**GUX3, Putative UDP-glucuronate:xylan alpha-glucuronosyltransferase 3 in Arabidopsis thaliana**

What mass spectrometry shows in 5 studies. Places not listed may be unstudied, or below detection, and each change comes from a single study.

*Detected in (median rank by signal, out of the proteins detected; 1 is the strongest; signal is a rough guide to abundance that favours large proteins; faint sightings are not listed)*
  root	#3900 of 7100 (2 studies, 3800 to 3900)
  whole plant	#6300 of 10000 (1 study)

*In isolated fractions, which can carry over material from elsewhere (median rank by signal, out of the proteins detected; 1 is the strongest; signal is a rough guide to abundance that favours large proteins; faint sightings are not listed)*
  root, plasma membrane	#950 of 4800 (1 study)

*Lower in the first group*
  imbibed (48 h) vs after-ripened seeds, monosomal fraction — seeds of Arabidopsis thaliana accession Cvi-0 — quantified only in Cvi AR mono (n=3)